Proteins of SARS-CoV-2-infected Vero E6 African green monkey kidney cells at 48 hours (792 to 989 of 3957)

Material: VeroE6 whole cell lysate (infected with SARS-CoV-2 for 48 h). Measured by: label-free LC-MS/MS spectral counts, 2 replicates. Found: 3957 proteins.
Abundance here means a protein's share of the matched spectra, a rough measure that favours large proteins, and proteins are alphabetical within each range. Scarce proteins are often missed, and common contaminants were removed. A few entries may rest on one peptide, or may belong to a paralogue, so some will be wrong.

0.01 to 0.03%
* ANO44083.1 (cytochrome oxidase subunit II, partial (mitochondrion))
* XP_007958699.1 (PREDICTED leucine-rich repeat transmembrane protein FLRT3)
* XP_007958731.1 (PREDICTED LOW QUALITY PROTEIN 28S ribosomal protein S31, mitochondrial)
* XP_007958835.1 (PREDICTED U2 small nuclear ribonucleoprotein B'')
* XP_007958946.1 (PREDICTED destrin)
* XP_007959017.1 (PREDICTED coiled-coil domain-containing protein 168)
* XP_007960987.1 (PREDICTED annexin A11)
* XP_007961263.1 (PREDICTED dnaJ homolog subfamily C member 9)
* XP_007961336.1 (PREDICTED pterin-4-alpha-carbinolamine dehydratase isoform X1)
* XP_007961420.1 (PREDICTED ATP-dependent RNA helicase SUPV3L1, mitochondrial)
* XP_007961460.1 (PREDICTED phenazine biosynthesis-like domain-containing protein isoform X1)
* XP_007961723.1 (PREDICTED RNA-binding protein 12 isoform X4)
* XP_007962067.1 (PREDICTED sideroflexin-3)
* XP_007962202.1 (PREDICTED protein RRP5 homolog isoform X1)
* XP_007962250.1 (PREDICTED 60S ribosomal protein L10-like)
* XP_007962442.1 (PREDICTED nucleolysin TIAR isoform X1)
* XP_007962526.1 (PREDICTED ornithine aminotransferase, mitochondrial)
* XP_007964263.1 (PREDICTED coronin-1B)
* XP_007964478.1 (PREDICTED mitochondrial chaperone BCS1)
* XP_007965158.1 (PREDICTED protein phosphatase 1 regulatory subunit 7 isoform X1)
* XP_007966355.1 (PREDICTED ribosome-recycling factor, mitochondrial isoform X1)
* XP_007966591.1 (PREDICTED hydroxysteroid dehydrogenase-like protein 2 isoform X1)
* XP_007966729.1 (PREDICTED structural maintenance of chromosomes protein 2 isoform X1)
* XP_007966845.1 (PREDICTED nuclear cap-binding protein subunit 1 isoform X1)
* XP_007967215.1 (PREDICTED dnaJ homolog subfamily A member 1)
* XP_007967386.1 (PREDICTED PC4 and SFRS1-interacting protein isoform X1)
* XP_007967536.1 (PREDICTED GTPAMP phosphotransferase AK3, mitochondrial isoform X1)
* XP_007967856.1 (PREDICTED periodic tryptophan protein 2 homolog isoform X1)
* XP_007967864.1 (PREDICTED cathepsin L1)
* XP_007968200.1 (PREDICTED U4\U6.U5 tri-snRNP-associated protein 2 isoform X1)
* XP_007968306.1 (PREDICTED serine protease HTRA2, mitochondrial isoform X1)
* XP_007968362.1 (PREDICTED dynactin subunit 1 isoform X1)
* XP_007968904.1 (PREDICTED epithelial cell adhesion molecule)
* XP_007968951.1 (PREDICTED S1 RNA-binding domain-containing protein 1)
* XP_007969102.1 (PREDICTED 40S ribosomal protein S4, X isoform-like)
* XP_007969271.1 (PREDICTED ribokinase isoform X1)
* XP_007969434.1 (PREDICTED ethanolaminephosphotransferase 1 isoform X2)
* XP_007969445.1 (PREDICTED ras-related protein Rab-10)
* XP_007969955.1 (PREDICTED 3-ketoacyl-CoA thiolase, peroxisomal)
* XP_007970029.1 (PREDICTED transformer-2 protein homolog beta isoform X1)
* XP_007970301.1 (PREDICTED 60S ribosomal protein L22-like 1 isoform X1)
* XP_007970567.1 (PREDICTED cell division cycle 5-like protein)
* XP_007970998.1 (PREDICTED mitogen-activated protein kinase 14 isoform X1)
* XP_007971590.1 (PREDICTED histone H2B type 1-M)
* XP_007971934.1 (PREDICTED eukaryotic translation elongation factor 1 epsilon-1 isoform X1)
* XP_007972999.1 (PREDICTED V-type proton ATPase subunit E 1)
* XP_007973110.1 (PREDICTED ubiquitin-conjugating enzyme E2 L3 isoform X1)
* XP_007973366.1 (PREDICTED gamma-glutamyltranspeptidase 1 isoform X1)
* XP_007973538.1 (PREDICTED protein NipSnap homolog 1 isoform X1)
* XP_007973585.1 (PREDICTED splicing factor 3A subunit 1)
* XP_007973705.1 (PREDICTED developmentally-regulated GTP-binding protein 1)
* XP_007974229.1 (PREDICTED sorting and assembly machinery component 50 homolog)
* XP_007974311.1 (PREDICTED AP-3 complex subunit beta-1 isoform X1)
* XP_007974543.1 (PREDICTED UDP-N-acetylhexosamine pyrophosphorylase isoform X1)
* XP_007974930.1 (PREDICTED NAD(P)H-hydrate epimerase)
* XP_007975148.1 (PREDICTED double-stranded RNA-specific adenosine deaminase isoform X1)
* XP_007975211.1 (PREDICTED ras-related protein Rab-1B isoform X3)
* XP_007975249.1 (PREDICTED protein S100-A1)
* XP_007975525.1 (PREDICTED vesicle-trafficking protein SEC22b)
* XP_007975894.1 (PREDICTED proteasome subunit alpha type-5 isoform X1)
* XP_007976099.1 (PREDICTED glutamate--cysteine ligase regulatory subunit)
* XP_007976469.1 (PREDICTED quinone oxidoreductase isoform X1)
* XP_007976914.1 (PREDICTED non-specific lipid-transfer protein isoform X1)
* XP_007977328.1 (PREDICTED calpastatin isoform X1)
* XP_007977418.1 (PREDICTED CTP synthase 1 isoform X1)
* XP_007977465.1 (PREDICTED CAAX prenyl protease 1 homolog isoform X1)
* XP_007977488.1 (PREDICTED polyadenylate-binding protein 4 isoform X1)
* XP_007977957.1 (PREDICTED regulator of chromosome condensation isoform X1)
* XP_007979140.1 (PREDICTED guanine nucleotide-binding protein G(I)\G(S)\G(T) subunit beta-1)
* XP_007979327.1 (PREDICTED LOW QUALITY PROTEIN serine--tRNA ligase, cytoplasmic)
* XP_007979360.1 (PREDICTED microtubule-actin cross-linking factor 1)
* XP_007979396.1 (PREDICTED procollagen-lysine,2-oxoglutarate 5-dioxygenase 1)
* XP_007979742.1 (PREDICTED ras-related protein Ral-A)
* XP_007980304.1 (PREDICTED serum paraoxonase\arylesterase 2)
* XP_007980784.1 (PREDICTED enoyl-CoA delta isomerase 1, mitochondrial)
* XP_007980871.1 (PREDICTED F-actin-capping protein subunit alpha-2)
* XP_007981903.1 (PREDICTED zinc finger CCCH-type antiviral protein 1-like)
* XP_007981931.1 (PREDICTED 60S ribosomal protein L14 isoform X1)
* XP_007982436.1 (PREDICTED acylamino-acid-releasing enzyme)
* XP_007982488.1 (PREDICTED guanine nucleotide-binding protein G(i) subunit alpha-2)
* XP_007984155.1 (PREDICTED 60S ribosomal protein L24)
* XP_007984244.1 (PREDICTED mitochondrial import receptor subunit TOM70)
* XP_007984284.1 (PREDICTED oxygen-dependent coproporphyrinogen-III oxidase, mitochondrial)
* XP_007984888.1 (PREDICTED ERO1-like protein alpha isoform X1)
* XP_007984904.1 (PREDICTED fermitin family homolog 2 isoform X1)
* XP_007985003.1 (PREDICTED proteasome subunit alpha type-3)
* XP_007985429.1 (PREDICTED prostaglandin reductase 2 isoform X1)
* XP_007985438.1 (PREDICTED methylmalonate-semialdehyde dehydrogenase [acylating], mitochondrial)
* XP_007985597.1 (PREDICTED activator of 90 kDa heat shock protein ATPase homolog 1)
* XP_007985886.1 (PREDICTED protein Z-dependent protease inhibitor)
* XP_007986472.1 (PREDICTED epoxide hydrolase 1)
* XP_007987782.1 (PREDICTED sodium\potassium-transporting ATPase subunit beta-1)
* XP_007988001.1 (PREDICTED cancer-related nucleoside-triphosphatase isoform X1)
* XP_007988776.1 (PREDICTED U2 small nuclear ribonucleoprotein A')
* XP_007989223.1 (PREDICTED ribose-phosphate pyrophosphokinase 2 isoform X1)
* XP_007989408.1 (PREDICTED pyruvate dehydrogenase E1 component subunit alpha, somatic form, mitochondrial isoform X1)
* XP_007989502.1 (PREDICTED eukaryotic translation initiation factor 2 subunit 3)
* XP_007990505.1 (PREDICTED uncharacterized protein LOC103232373)
* XP_007991277.1 (PREDICTED translocon-associated protein subunit delta)
* XP_007991327.1 (PREDICTED emerin)
* XP_007991371.1 (PREDICTED H\ACA ribonucleoprotein complex subunit 4)
* XP_007991518.1 (PREDICTED EH domain-containing protein 1)
* XP_007991622.1 (PREDICTED splicing factor 1 isoform X1)
* XP_007991840.1 (PREDICTED alanine--tRNA ligase, cytoplasmic)
* XP_007992104.1 (PREDICTED enhancer of mRNA-decapping protein 4 isoform X1)
* XP_007992865.1 (PREDICTED lamin-B2 isoform X1)
* XP_007992915.1 (PREDICTED thimet oligopeptidase)
* XP_007993124.1 (PREDICTED 60S ribosomal protein L36)
* XP_007993507.1 (PREDICTED glucosidase 2 subunit beta isoform X1)
* XP_007993609.1 (PREDICTED ATPase ASNA1)
* XP_007993715.1 (PREDICTED ATP-dependent RNA helicase DDX39A)
* XP_007993918.1 (PREDICTED 6-phosphogluconolactonase isoform X1)
* XP_007993920.1 (PREDICTED procollagen galactosyltransferase 1)
* XP_007993943.1 (PREDICTED 60S ribosomal protein L18a isoform X1)
* XP_007994034.1 (PREDICTED coatomer subunit epsilon)
* XP_007994994.1 (PREDICTED rRNA 2'-O-methyltransferase fibrillarin)
* XP_007995433.1 (PREDICTED small nuclear ribonucleoprotein Sm D2)
* XP_007995449.1 (PREDICTED symplekin isoform X1)
* XP_007995529.1 (PREDICTED 40S ribosomal protein S26-like)
* XP_007995667.1 (PREDICTED apoptosis regulator BAX isoform X1)
* XP_007995750.1 (PREDICTED aldehyde dehydrogenase family 16 member A1)
* XP_007996682.1 (PREDICTED LOW QUALITY PROTEIN mitochondrial import inner membrane translocase subunit TIM50)
* XP_007996700.1 (PREDICTED SUMO-activating enzyme subunit 1)
* XP_007997312.1 (PREDICTED mitochondrial carrier homolog 2 isoform X1)
* XP_007997616.1 (PREDICTED LOW QUALITY PROTEIN 3-hydroxybutyrate dehydrogenase type 2)
* XP_007997976.1 (PREDICTED membrane-associated progesterone receptor component 2)
* XP_007998018.1 (PREDICTED N-alpha-acetyltransferase 15, NatA auxiliary subunit isoform X1)
* XP_007998609.1 (PREDICTED ADP\ATP translocase 1)
* XP_007998709.1 (PREDICTED LOW QUALITY PROTEIN heat shock protein HSP 90-alpha-like)
* XP_007998720.1 (PREDICTED alcohol dehydrogenase class-3)
* XP_007999352.1 (PREDICTED high mobility group protein B1)
* XP_007999845.1 (PREDICTED basic salivary proline-rich protein 4-like)
* XP_008001319.1 (PREDICTED tubulin alpha-1A chain isoform X1)
* XP_008001627.1 (PREDICTED poly(rC)-binding protein 2 isoform X1)
* XP_008001807.1 (PREDICTED RNA-binding protein with serine-rich domain 1-like isoform X1)
* XP_008001842.1 (PREDICTED protein canopy homolog 2)
* XP_008002156.1 (PREDICTED nuclear pore complex protein Nup107)
* XP_008002498.1 (PREDICTED leukotriene A-4 hydrolase isoform X1)
* XP_008003156.1 (PREDICTED malectin)
* XP_008003468.1 (PREDICTED nucleolar complex protein 4 homolog)
* XP_008004277.1 (PREDICTED proteasome subunit alpha type-1 isoform X1)
* XP_008004284.1 (PREDICTED prostaglandin E synthase 2)
* XP_008004316.1 (PREDICTED adenylate kinase isoenzyme 1 isoform X1)
* XP_008004350.1 (PREDICTED niban-like protein 1)
* XP_008004595.1 (PREDICTED unconventional myosin-VI isoform X1)
* XP_008005236.1 (PREDICTED band 4.1-like protein 2 isoform X1)
* XP_008005602.1 (PREDICTED sorting nexin-3)
* XP_008006528.1 (PREDICTED E3 SUMO-protein ligase RanBP2 isoform X1)
* XP_008006733.1 (PREDICTED structural maintenance of chromosomes protein 4 isoform X1)
* XP_008006932.1 (PREDICTED LOW QUALITY PROTEIN profilin-2)
* XP_008007307.1 (PREDICTED dnaJ homolog subfamily C member 13 isoform X1)
* XP_008007487.1 (PREDICTED DNA topoisomerase 2-beta isoform X1)
* XP_008007548.1 (PREDICTED dolichyl-diphosphooligosaccharide--protein glycosyltransferase subunit STT3B)
* XP_008007738.1 (PREDICTED dynamin-like 120 kDa protein, mitochondrial isoform X1)
* XP_008008025.1 (PREDICTED clustered mitochondria protein homolog isoform X1)
* XP_008009656.1 (PREDICTED luc7-like protein 3 isoform X1)
* XP_008009973.1 (PREDICTED nuclear pore complex protein Nup85)
* XP_008010004.1 (PREDICTED NADPHadrenodoxin oxidoreductase, mitochondrial isoform X1)
* XP_008010198.1 (PREDICTED importin subunit alpha-1)
* XP_008010885.1 (PREDICTED peptidyl-prolyl cis-trans isomerase FKBP10 isoform X1)
* XP_008011161.1 (PREDICTED pyridoxine-5'-phosphate oxidase isoform X1)
* XP_008011450.1 (PREDICTED 39S ribosomal protein L12, mitochondrial)
* XP_008011581.1 (PREDICTED tubulin-specific chaperone D isoform X1)
* XP_008011624.1 (PREDICTED ATP-dependent RNA helicase DDX42)
* XP_008012157.1 (PREDICTED nuclear factor of activated T-cells, cytoplasmic 2 isoform X1)
* XP_008012308.1 (PREDICTED LOW QUALITY PROTEIN WD repeat-containing protein 36)
* XP_008012503.1 (PREDICTED ubiquitin-conjugating enzyme E2 variant 1 isoform X1)
* XP_008012512.1 (PREDICTED histidine triad nucleotide-binding protein 1)
* XP_008012628.1 (PREDICTED S-phase kinase-associated protein 1)
* XP_008012928.1 (PREDICTED protein diaphanous homolog 1 isoform X1)
* XP_008013196.1 (PREDICTED 40S ribosomal protein S14 isoform X2)
* XP_008013254.1 (PREDICTED ras GTPase-activating protein-binding protein 1 isoform X2)
* XP_008013346.1 (PREDICTED clathrin interactor 1 isoform X1)
* XP_008013350.1 (PREDICTED 60S ribosomal protein L3-like)
* XP_008013628.1 (PREDICTED drebrin isoform X1)
* XP_008013676.1 (PREDICTED heterogeneous nuclear ribonucleoprotein A\B-like)
* XP_008013794.1 (PREDICTED alpha-aminoadipic semialdehyde dehydrogenase)
* XP_008013903.1 (PREDICTED proteasome subunit alpha type-4 isoform X1)
* XP_008013919.1 (PREDICTED isocitrate dehydrogenase)
* XP_008013952.1 (PREDICTED reticulocalbin-2)
* XP_008014272.1 (PREDICTED 60S acidic ribosomal protein P1)
* XP_008014537.1 (PREDICTED serine beta-lactamase-like protein LACTB, mitochondrial isoform X1)
* XP_008014543.1 (PREDICTED tropomyosin alpha-1 chain isoform X4)
* XP_008014784.1 (PREDICTED tropomodulin-3 isoform X1)
* XP_008015622.1 (PREDICTED OCIA domain-containing protein 2 isoform X1)
* XP_008015984.1 (PREDICTED condensin complex subunit 3)
* XP_008016693.1 (PREDICTED serrate RNA effector molecule homolog isoform X1)
* XP_008016844.1 (PREDICTED ATP synthase subunit f, mitochondrial)
* XP_008016928.1 (PREDICTED ER lumen protein retaining receptor 2 isoform X1)
* XP_008017112.1 (PREDICTED HEAT repeat-containing protein 2 isoform X1)
* XP_008017427.1 (PREDICTED acidic leucine-rich nuclear phosphoprotein 32 family member E isoform X1)
* XP_008018962.1 (PREDICTED peptidyl-prolyl cis-trans isomerase FKBP3)
* XP_008019178.1 (PREDICTED platelet-activating factor acetylhydrolase IB subunit beta isoform X1)
* XP_008019254.1 (PREDICTED ATP synthase subunit g, mitochondrial)
* XP_008019309.1 (PREDICTED probable ATP-dependent RNA helicase DDX6)
* XP_008019342.1 (PREDICTED porphobilinogen deaminase isoform X1)
* XP_008019876.1 (PREDICTED pre-mRNA-processing factor 6)
* YP_009725305.1 from Severe acute respiratory syndrome coronavirus 2